Sus scrofa LSP1 (Lymphocyte specific protein 1)

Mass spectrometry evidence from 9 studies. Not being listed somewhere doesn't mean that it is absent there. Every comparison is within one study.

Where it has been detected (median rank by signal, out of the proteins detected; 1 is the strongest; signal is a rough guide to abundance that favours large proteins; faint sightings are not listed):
  airway leukocytes  rank 160 of 2400 (1 study)
  lung  rank 900 of 4600 (1 study)
  jejunum  rank 800 of 3500 (1 study)
  lung  rank 1100 of 6100 (1 study)
  lung lower lobe  rank 920 of 3200 (1 study)
  ileum  rank 950 of 3300 (1 study)
  lung upper lobe  rank 960 of 2900 (1 study)
  skeletal muscle  rank 500 of 780 (1 study)
  proximal colon  rank 1300 of 3500 (1 study)
  cecum  rank 1300 of 3500 (1 study)
  duodenum  rank 1300 of 3500 (1 study)
  stomach pylorus  rank 1600 of 3000 (1 study)
  endometrium  rank 2700 of 5100 (1 study)
  distal colon  rank 2200 of 3200 (1 study)
  cerebral cortex  rank 3200 of 4600 (1 study)

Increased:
  Duchenne muscular dystrophy model (DMD exon 52 deletion) vs wild type, in skeletal muscle (tibialis cranialis) of 3.5-month-old pigs: 2.3× (n=3)